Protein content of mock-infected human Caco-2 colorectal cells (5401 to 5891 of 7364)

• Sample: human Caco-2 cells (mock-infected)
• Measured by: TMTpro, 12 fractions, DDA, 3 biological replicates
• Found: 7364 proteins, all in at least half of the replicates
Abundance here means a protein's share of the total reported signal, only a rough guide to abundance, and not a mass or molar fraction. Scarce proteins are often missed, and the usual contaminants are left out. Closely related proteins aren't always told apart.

rank	gene_name	accession	share (ppm)
5401	PRAG1	Q86YV5	6.1
5402	MICAL1	Q8TDZ2	6.1
5403	WASHC2A	Q641Q2	6.1
5404	PLA2G15	Q8NCC3	6.1
5405	SLC9A6	Q92581	6.1
5406	TMEM65	Q6PI78	6.1
5407	ORC6	Q9Y5N6	6.1
5408	FCSK	Q8N0W3	6.1
5409	ANKRD27	Q96NW4	6.1
5410	ZNF280C	Q8ND82	6.1
5411	CCDC88C	Q9P219	6.1
5412	BRD3	Q15059	6.1
5413	GRPEL2	Q8TAA5	6
5414	AP5Z1	O43299	6
5415	POLB	P06746	6
5416	KIAA1143	Q96AT1	6
5417	TTC5	Q8N0Z6	6
5418	YJU2	Q9BW85	6
5419	NFYB	P25208	6
5420	TM7SF3	Q9NS93	6
5421	MFSD10	Q14728	6
5422	IL17RA	Q96F46	6
5423	BMPR2	Q13873	6
5424	MAOA	P21397	6
5425	SELENBP1	Q13228	6
5426	C18orf32	Q8TCD1	5.9
5427	CCDC59	Q9P031	5.9
5428	RHOF	Q9HBH0	5.9
5429	VPS37A	Q8NEZ2	5.9
5430	RLF	Q13129	5.9
5431	PRPF38A	Q8NAV1	5.9
5432	DCP1B	Q8IZD4	5.9
5433	CIR1	Q86X95	5.9
5434	DHX32	Q7L7V1	5.9
5435	HLCS	P50747	5.9
5436	CENPC	Q03188	5.9
5437	NME7	Q9Y5B8	5.9
5438	MAN2B2	Q9Y2E5	5.9
5439	CELSR1	Q9NYQ6	5.9
5440	ARID4A	P29374	5.9
5441	FAM120B	Q96EK7	5.9
5442	TK2	O00142	5.9
5443	ARHGAP21	Q5T5U3	5.9
5444	ZNF384	Q8TF68	5.8
5445	CLCN3	P51790	5.8
5446	ZNF281	Q9Y2X9	5.8
5447	IFIT2	P09913	5.8
5448	UGT1A10	Q9HAW8	5.8
5449	POLR3C	Q9BUI4	5.8
5450	LZTS2	Q9BRK4	5.8
5451	ARHGEF11	O15085	5.8
5452	ASXL2	Q76L83	5.8
5453	TP53	P04637	5.8
5454	ENO3	P13929	5.8
5455	RBSN	Q9H1K0	5.8
5456	MYCBP2	O75592	5.8
5457	CDK16	Q00536	5.8
5458	HSF1	Q00613	5.8
5459	GSTZ1	O43708	5.8
5460	CEP250	Q9BV73	5.8
5461	ARPP19	P56211	5.8
5462	RAD18	Q9NS91	5.8
5463	CAPN7	Q9Y6W3	5.8
5464	CDS1	Q92903	5.8
5465	TXNDC15	Q96J42	5.8
5466	UBE2E2	Q96LR5	5.8
5467	SNX14	Q9Y5W7	5.8
5468	SLC5A6	Q9Y289	5.8
5469	CXXC1	Q9P0U4	5.8
5470	SIGLEC6	O43699	5.8
5471	SLC27A3	Q5K4L6	5.7
5472	RAD9A	Q99638	5.7
5473	INPP5F	Q9Y2H2	5.7
5474	LPCAT4	Q643R3	5.7
5475	KLHL7	Q8IXQ5	5.7
5476	FADD	Q13158	5.7
5477	COBLL1	Q53SF7	5.7
5478	PRKAB1	Q9Y478	5.7
5479	PIK3CB	P42338	5.7
5480	TBC1D20	Q96BZ9	5.7
5481	ADCY6	O43306	5.7
5482	NGRN	Q9NPE2	5.7
5483	PDE6D	O43924	5.7
5484	KLK6	Q92876	5.7
5485	SLC25A40	Q8TBP6	5.7
5486	TBC1D8B	Q0IIM8	5.7
5487	TRMU	O75648	5.7
5488	CARNMT1	Q8N4J0	5.7
5489	C19orf47	Q8N9M1	5.7
5490	ATP6V1B1	P15313	5.7
5491	OSBPL1A	Q9BXW6	5.7
5492	DENND2D	Q9H6A0	5.6
5493	PDCL	Q13371	5.6
5494	PON3	Q15166	5.6
5495	TMEM51	Q9NW97	5.6
5496	SORBS2	O94875	5.6
5497	GK	P32189	5.6
5498	RABEPK	Q7Z6M1	5.6
5499	CEBPG	P53567	5.6
5500	PTDSS2	Q9BVG9	5.6
5501	SYNGR1	O43759	5.6
5502	ACTR1B	P42025	5.6
5503	UBAP1	Q9NZ09	5.6
5504	MGA	Q8IWI9	5.6
5505	TXNDC11	Q6PKC3	5.5
5506	FBXO11	Q86XK2	5.5
5507	FAM8A1	Q9UBU6	5.5
5508	FBXO6	Q9NRD1	5.5
5509	IFI35	P80217	5.5
5510	MPZL2	O60487	5.5
5511	APOD	P05090	5.5
5512	SMAP2	Q8WU79	5.5
5513	GLB1L2	Q8IW92	5.5
5514	LPIN2	Q92539	5.5
5515	GLT8D1	Q68CQ7	5.5
5516	NUDT8	Q8WV74	5.5
5517	NT5C	Q8TCD5	5.5
5518	SRXN1	Q9BYN0	5.5
5519	UVRAG	Q9P2Y5	5.5
5520	SLC35F2	Q8IXU6	5.5
5521	MAP4K3	Q8IVH8	5.5
5522	EXOG	Q9Y2C4	5.5
5523	RAD54B	Q9Y620	5.5
5524	RUSC1	Q9BVN2	5.5
5525	PGGT1B	P53609	5.4
5526	DDHD2	O94830	5.4
5527	PRKACA	P17612	5.4
5528	CEP85	Q6P2H3	5.4
5529	HINT3	Q9NQE9	5.4
5530	TRAPPC12	Q8WVT3	5.4
5531	DOHH	Q9BU89	5.4
5532	MAFF	Q9ULX9	5.4
5533	DENND11	A4D1U4	5.4
5534	PIGA	P37287	5.4
5535	GLRX	P35754	5.4
5536	UPRT	Q96BW1	5.4
5537	SERINC1	Q9NRX5	5.4
5538	PRKCZ	Q05513	5.4
5539	PEX1	O43933	5.4
5540	BAG1	Q99933	5.4
5541	ABRAXAS1	Q6UWZ7	5.4
5542	TAF5	Q15542	5.4
5543	DNM3	Q9UQ16	5.4
5544	ZCCHC17	Q9NP64	5.4
5545	MRGBP	Q9NV56	5.4
5546	ARL8A	Q96BM9	5.4
5547	ATAD5	Q96QE3	5.3
5548	AXL	P30530	5.3
5549	CYB5R4	Q7L1T6	5.3
5550	SNX15	Q9NRS6	5.3
5551	RNF220	Q5VTB9	5.3
5552	MTUS1	Q9ULD2	5.3
5553	PAXIP1	Q6ZW49	5.3
5554	POLR2M	P0CAP2	5.3
5555	B3GALT6	Q96L58	5.3
5556	CEP350	Q5VT06	5.3
5557	OXR1	Q8N573	5.3
5558	MSL3	Q8N5Y2	5.3
5559	RECQL5	O94762	5.3
5560	BSDC1	Q9NW68	5.3
5561	RRN3	Q9NYV6	5.3
5562	PTBP2	Q9UKA9	5.3
5563	CALCOCO1	Q9P1Z2	5.3
5564	MTFMT	Q96DP5	5.3
5565	CYP27A1	Q02318	5.3
5566	SP100	P23497	5.3
5567	MYO10	Q9HD67	5.3
5568	PCSK9	Q8NBP7	5.3
5569	VLDLR	P98155	5.2
5570	SENP1	Q9P0U3	5.2
5571	NAALADL2	Q58DX5	5.2
5572	TRAPPC8	Q9Y2L5	5.2
5573	USP30	Q70CQ3	5.2
5574	MARK3	P27448	5.2
5575	PDE4D	Q08499	5.2
5576	RHOBTB3	O94955	5.2
5577	WDR76	Q9H967	5.2
5578	EPM2AIP1	Q7L775	5.2
5579	GLUD2	P49448	5.2
5580	SYTL2	Q9HCH5	5.2
5581	KLHL36	Q8N4N3	5.2
5582	POMGNT1	Q8WZA1	5.2
5583	MT-ND2	P03891	5.2
5584	PICK1	Q9NRD5	5.2
5585	TRAFD1	O14545	5.2
5586	TPRKB	Q9Y3C4	5.1
5587	INTS8	Q75QN2	5.1
5588	WASHC3	Q9Y3C0	5.1
5589	MFSD4B	Q5TF39	5.1
5590	SUCO	Q9UBS9	5.1
5591	LMBRD2	Q68DH5	5.1
5592	CEBPA	P49715	5.1
5593	HMGA2	P52926	5.1
5594	POGLUT1	Q8NBL1	5.1
5595	PMS1	P54277	5.1
5596	FAH	P16930	5.1
5597	PPP2CB	P62714	5.1
5598	RIOK1	Q9BRS2	5.1
5599	NEDD1	Q8NHV4	5.1
5600	FNBP1	Q96RU3	5.1
5601	FANCA	O15360	5.1
5602	ABRACL	Q9P1F3	5.1
5603	ITPKC	Q96DU7	5.1
5604	CLGN	O14967	5.1
5605	TRIM2	Q9C040	5.1
5606	TIMMDC1	Q9NPL8	5.1
5607	LRP10	Q7Z4F1	5.1
5608	ANK2	Q01484	5.1
5609	PDLIM2	Q96JY6	5.1
5610	AMOTL2	Q9Y2J4	5.1
5611	SENP2	Q9HC62	5
5612	PKP1	Q13835	5
5613	ARPIN	Q7Z6K5	5
5614	COMMD7	Q86VX2	5
5615	CDK2AP1	O14519	5
5616	ATG13	O75143	5
5617	ZFAND2B	Q8WV99	5
5618	ZNF318	Q5VUA4	5
5619	SSBP3	Q9BWW4	5
5620	PRKCG	P05129	5
5621	SENP6	Q9GZR1	5
5622	GIPC2	Q8TF65	5
5623	C11orf54	Q9H0W9	5
5624	EPHX2	P34913	5
5625	STEAP3	Q658P3	5
5626	B4GALT5	O43286	5
5627	TAOK2	Q9UL54	5
5628	CIC	Q96RK0	5
5629	MPDU1	O75352	5
5630	KMT2C	Q8NEZ4	5
5631	CPNE8	Q86YQ8	5
5632	VMP1	Q96GC9	5
5633	SYNJ1	O43426	4.9
5634	B3GLCT	Q6Y288	4.9
5635	GPN1	Q9HCN4	4.9
5636	HLA-H	P01893	4.9
5637	PHC2	Q8IXK0	4.9
5638	INO80	Q9ULG1	4.9
5639	CDCA2	Q69YH5	4.9
5640	RABEP1	Q15276	4.9
5641	GTSE1	Q9NYZ3	4.9
5642	ARVCF	O00192	4.9
5643	TAF1C	Q15572	4.9
5644	COX16	Q9P0S2	4.9
5645	DHRS3	O75911	4.9
5646	DNASE1L1	P49184	4.9
5647	RAB30	Q15771	4.9
5648	CCDC167	Q9P0B6	4.9
5649	BRD9	Q9H8M2	4.9
5650	PEX6	Q13608	4.9
5651	QSER1	Q2KHR3	4.9
5652	MT-CO1	P00395	4.9
5653	GRAMD2B	Q96HH9	4.9
5654	POMK	Q9H5K3	4.9
5655	SCLY	Q96I15	4.9
5656	AGPAT4	Q9NRZ5	4.9
5657	ASGR1	P07306	4.9
5658	TTC4	O95801	4.8
5659	ZNF800	Q2TB10	4.8
5660	HPS3	Q969F9	4.8
5661	GOLPH3L	Q9H4A5	4.8
5662	RETREG2	Q8NC44	4.8
5663	CCNL2	Q96S94	4.8
5664	BCL7C	Q8WUZ0	4.8
5665	WDR62	O43379	4.8
5666	LTBP1	Q14766	4.8
5667	C6orf89	Q6UWU4	4.8
5668	CYHR1	Q6ZMK1	4.8
5669	RNF31	Q96EP0	4.8
5670	KIFAP3	Q92845	4.8
5671	NAXD	Q8IW45	4.8
5672	SLC4A7	Q9Y6M7	4.8
5673	AKR1C2	P52895	4.8
5674	JPH1	Q9HDC5	4.8
5675	RNF113A	O15541	4.8
5676	SP110	Q9HB58	4.8
5677	CEACAM1	P13688	4.8
5678	CHM	P24386	4.8
5679	BARD1	Q99728	4.8
5680	MMP15	P51511	4.8
5681	COMMD6	Q7Z4G1	4.8
5682	CMTM6	Q9NX76	4.8
5683	PITPNM1	O00562	4.7
5684	RAB17	Q9H0T7	4.7
5685	ZNF768	Q9H5H4	4.7
5686	MELK	Q14680	4.7
5687	IBTK	Q9P2D0	4.7
5688	EPC1	Q9H2F5	4.7
5689	PTP4A2	Q12974	4.7
5690	TMEM131	Q92545	4.7
5691	GNB4	Q9HAV0	4.7
5692	CBX4	O00257	4.7
5693	CTBS	Q01459	4.7
5694	MYO5A	Q9Y4I1	4.7
5695	MT-ND4	P03905	4.7
5696	ARHGEF28	Q8N1W1	4.7
5697	ENPP4	Q9Y6X5	4.7
5698	INTS6	Q9UL03	4.7
5699	TNS1	Q9HBL0	4.7
5700	FAM135A	Q9P2D6	4.7
5701	WDR45	Q9Y484	4.6
5702	LCOR	Q96JN0	4.6
5703	SIAE	Q9HAT2	4.6
5704	PANK3	Q9H999	4.6
5705	PRR14L	Q5THK1	4.6
5706	TUSC2	O75896	4.6
5707	KANK2	Q63ZY3	4.6
5708	MGAT5	Q09328	4.6
5709	SMG7	Q92540	4.6
5710	KBTBD2	Q8IY47	4.6
5711	DENND4A	Q7Z401	4.6
5712	ELL	P55199	4.6
5713	SLC30A9	Q6PML9	4.6
5714	ZFP91	Q96JP5	4.6
5715	PHC3	Q8NDX5	4.6
5716	HDAC6	Q9UBN7	4.6
5717	POM121C	A8CG34	4.5
5718	DSCC1	Q9BVC3	4.5
5719	MTMR6	Q9Y217	4.5
5720	WIPI2	Q9Y4P8	4.5
5721	BLM	P54132	4.5
5722	MIS18BP1	Q6P0N0	4.5
5723	MKLN1	Q9UL63	4.5
5724	CCNDBP1	O95273	4.5
5725	ATF1	P18846	4.5
5726	LENG1	Q96BZ8	4.5
5727	ARK2N	Q96B23	4.5
5728	ISG20	Q96AZ6	4.5
5729	PRKD3	O94806	4.5
5730	SLC7A7	Q9UM01	4.5
5731	HDDC2	Q7Z4H3	4.5
5732	KANSL3	Q9P2N6	4.5
5733	TRPV4	Q9HBA0	4.5
5734	WRAP53	Q9BUR4	4.5
5735	LRRC14	Q15048	4.5
5736	LAMA1	P25391	4.5
5737	MAB21L4	Q08AI8	4.5
5738	RGPD5	Q99666	4.4
5739	RPTOR	Q8N122	4.4
5740	SLC49A4	Q96SL1	4.4
5741	APTX	Q7Z2E3	4.4
5742	SEZ6L2	Q6UXD5	4.4
5743	JADE2	Q9NQC1	4.4
5744	UGT2A3	Q6UWM9	4.4
5745	EPHA1	P21709	4.4
5746	HACL1	Q9UJ83	4.4
5747	SGF29	Q96ES7	4.4
5748	HAUS1	Q96CS2	4.4
5749	FBXO3	Q9UK99	4.4
5750	ZNF629	Q9UEG4	4.4
5751	ARFRP1	Q13795	4.4
5752	MTFR1	Q15390	4.4
5753	RECQL4	O94761	4.4
5754	ZNF664	Q8N3J9	4.4
5755	NAF1	Q96HR8	4.4
5756	UCK1	Q9HA47	4.4
5757	PLLP	Q9Y342	4.4
5758	UNG	P13051	4.4
5759	PRR5	P85299	4.4
5760	SELENOK	Q9Y6D0	4.4
5761	CDC42EP1	Q00587	4.4
5762	TUBGCP4	Q9UGJ1	4.4
5763	TRAF4	Q9BUZ4	4.4
5764	TBCK	Q8TEA7	4.4
5765	MORC4	Q8TE76	4.4
5766	CYSTM1	Q9H1C7	4.3
5767	PIP4K2A	P48426	4.3
5768	STK3	Q13188	4.3
5769	EPS8L3	Q8TE67	4.3
5770	AMOT	Q4VCS5	4.3
5771	EML3	Q32P44	4.3
5772	TTF2	Q9UNY4	4.3
5773	CUTA	O60888	4.3
5774	ESPL1	Q14674	4.3
5775	CCDC186	Q7Z3E2	4.3
5776	PARP2	Q9UGN5	4.3
5777	ZNF330	Q9Y3S2	4.3
5778	STK31	Q9BXU1	4.3
5779	DHDDS	Q86SQ9	4.3
5780	LIG4	P49917	4.3
5781	TYRO3	Q06418	4.3
5782	TLCD4	Q96MV1	4.3
5783	ATF2	P15336	4.3
5784	GLYCTK	Q8IVS8	4.3
5785	GRAMD4	Q6IC98	4.3
5786	KLHDC2	Q9Y2U9	4.2
5787	SLC1A4	P43007	4.2
5788	TMEM161B	Q8NDZ6	4.2
5789	PRKAR1B	P31321	4.2
5790	PAPOLG	Q9BWT3	4.2
5791	SYNE3	Q6ZMZ3	4.2
5792	ADCK5	Q3MIX3	4.2
5793	CENPH	Q9H3R5	4.2
5794	EDEM2	Q9BV94	4.2
5795	PLEKHA2	Q9HB19	4.2
5796	TCF7L2	Q9NQB0	4.2
5797	RWDD4	Q6NW29	4.2
5798	SNUPN	O95149	4.2
5799	BLTP2	Q14667	4.2
5800	F2RL1	P55085	4.2
5801	ATG7	O95352	4.2
5802	MRM2	Q9UI43	4.2
5803	MED13	Q9UHV7	4.2
5804	HMGN5	P82970	4.2
5805	ZNF106	Q9H2Y7	4.2
5806	GPS2	Q13227	4.1
5807	MBTPS1	Q14703	4.1
5808	DNAH2	Q9P225	4.1
5809	MIB1	Q86YT6	4.1
5810	SLC12A3	P55017	4.1
5811	PRR36	Q9H6K5	4.1
5812	TRAPPC10	P48553	4.1
5813	ABLIM3	O94929	4.1
5814	KDM6A	O15550	4.1
5815	EMC10	Q5UCC4	4.1
5816	RALGAPA1	Q6GYQ0	4.1
5817	RASAL1	O95294	4.1
5818	NME6	O75414	4.1
5819	SMTNL2	Q2TAL5	4.1
5820	DOLPP1	Q86YN1	4.1
5821	TSEN54	Q7Z6J9	4.1
5822	ARFGEF3	Q5TH69	4.1
5823	OSBPL10	Q9BXB5	4.1
5824	MORC3	Q14149	4.1
5825	ERCC4	Q92889	4.1
5826	SH3D19	Q5HYK7	4.1
5827	PLD1	Q13393	4.1
5828	PGM5	Q15124	4.1
5829	TRIM44	Q96DX7	4.1
5830	KEAP1	Q14145	4.1
5831	CTTNBP2NL	Q9P2B4	4.1
5832	RIPK2	O43353	4.1
5833	CENPI	Q92674	4.1
5834	METTL5	Q9NRN9	4.1
5835	SCAP	Q12770	4.1
5836	FIGNL1	Q6PIW4	4.1
5837	GORASP1	Q9BQQ3	4.1
5838	IKBKG	Q9Y6K9	4.1
5839	PHLDB3	Q6NSJ2	4.1
5840	GK5	Q6ZS86	4.1
5841	PIKFYVE	Q9Y2I7	4
5842	DMAC2	Q9NW81	4
5843	RAB19	A4D1S5	4
5844	NDUFB8	O95169	4
5845	ASXL1	Q8IXJ9	4
5846	NOTCH3	Q9UM47	4
5847	SNX33	Q8WV41	4
5848	EPHB2	P29323	4
5849	PLXDC2	Q6UX71	4
5850	WDR89	Q96FK6	4
5851	NR2C2AP	Q86WQ0	4
5852	ARHGAP10	A1A4S6	4
5853	RCE1	Q9Y256	4
5854	WDR24	Q96S15	4
5855	AGGF1	Q8N302	4
5856	TMEM135	Q86UB9	4
5857	USP33	Q8TEY7	4
5858	CKS2	P33552	4
5859	TMEM167A	Q8TBQ9	4
5860	SPC24	Q8NBT2	4
5861	RGS19	P49795	4
5862	YBX2	Q9Y2T7	4
5863	STAT6	P42226	4
5864	MICB	Q29980	4
5865	ZNF593	O00488	4
5866	RFWD3	Q6PCD5	4
5867	NR2C2	P49116	4
5868	PPCDC	Q96CD2	4
5869	HECTD4	Q9Y4D8	4
5870	DOP1B	Q9Y3R5	4
5871	FKBP7	Q9Y680	4
5872	P3H4	Q92791	3.9
5873	TCP11L1	Q9NUJ3	3.9
5874	H2BC12	O60814	3.9
5875	ENGASE	Q8NFI3	3.9
5876	OAS2	P29728	3.9
5877	ASMTL	O95671	3.9
5878	HOMER3	Q9NSC5	3.9
5879	SDC1	P18827	3.9
5880	PANK1	Q8TE04	3.9
5881	IRS4	O14654	3.9
5882	MAP3K2	Q9Y2U5	3.9
5883	RSRC1	Q96IZ7	3.9
5884	POLR2F	P61218	3.9
5885	LNPK	Q9C0E8	3.9
5886	UBP1	Q9NZI7	3.9
5887	NDRG2	Q9UN36	3.9
5888	HDHD2	Q9H0R4	3.9
5889	SPINDOC	Q9BUA3	3.9
5890	RNF128	Q8TEB7	3.9
5891	RRM2B	Q7LG56	3.9